## Ppfia3 – Liprin-alpha-3 in Rattus norvegicus [Q91Z79]

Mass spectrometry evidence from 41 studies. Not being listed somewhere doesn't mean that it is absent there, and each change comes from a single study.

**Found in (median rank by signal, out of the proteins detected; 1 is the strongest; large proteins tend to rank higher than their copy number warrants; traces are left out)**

- medial prefrontal cortex — #280 of 4500 (1 study)
- lateral septum — #350 of 3800 (1 study)
- skeletal muscle — #350 of 3400 (1 study)
- frontal cortex — #530 of 5800 (2 studies, 430 to 630)
- medial amygdala — #480 of 4500 (1 study)
- cultured neuronal cells — #590 of 6300 (1 study)
- cortical neurons — #510 of 4700 (1 study)
- hippocampus — #550 of 4200 (10 studies, middle half 430 to 880)
- visual cortex — #380 of 1900 (1 study)
- gastrocnemius muscle — #200 of 400 (1 study)
- neocortex — #630 of 3300 (1 study)
- nucleus accumbens — #1000 of 5900 (2 studies, 380 to 1600)
- neurointermediate lobe of pituitary — #1100 of 7400 (2 studies, 710 to 1500)
- cerebellum molecular layer — #1200 of 5100 (1 study)
- cerebral cortex — #1100 of 3900 (1 study)
- cerebellar white matter — #1600 of 4900 (1 study)
- INS-1E cells — #2300 of 10000 (1 study)
- brain — #1400 of 2800 (7 studies, 490 to 1600)
- INS-1 832/13 cells — #1500 of 3200 (1 study)
- spinal cord — #2200 of 6200 (3 studies, 2100 to 2800)
- trigeminal ganglion — #2200 of 4800 (1 study)
- oligodendrocyte precursor cells — #2200 of 3400 (1 study)

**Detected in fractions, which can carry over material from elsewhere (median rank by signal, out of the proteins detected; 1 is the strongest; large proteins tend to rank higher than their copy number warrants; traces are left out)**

- hippocampus, synaptoneurosomes — #270 of 3800 (1 study)
- frontal cortex, synaptosomes — #620 of 6700 (1 study)
- hippocampus, synaptosomes — #620 of 2100 (1 study)
- INS-1E cells, cytoplasm — #1100 of 6800 (1 study)
- striatum, membranes — #690 of 2400 (1 study)
- INS-1E cells, nucleus — #2000 of 9300 (1 study)

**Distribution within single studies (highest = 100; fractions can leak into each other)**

- brain 100, lung 13, spleen 10, kidney 9, down to testis 7
- skeletal muscle 100, kidney 4
- fractions of INS-1E cells: cytoplasm 100, nucleus 45, whole 32, membranes 7

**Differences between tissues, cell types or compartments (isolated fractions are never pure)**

- cytoplasm vs total lysate [Rattus norvegicus INS-1E cells]: 2.3-fold higher (n=3)
- membrane fraction vs total lysate [Rattus norvegicus INS-1E cells]: 5.4-fold lower (n=3)
- liver vs brain [Rattus norvegicus]: 9.9-fold lower (n=8, technical repeats)
- leg muscle vs kidney [Rattus norvegicus]: 27-fold higher (n=4)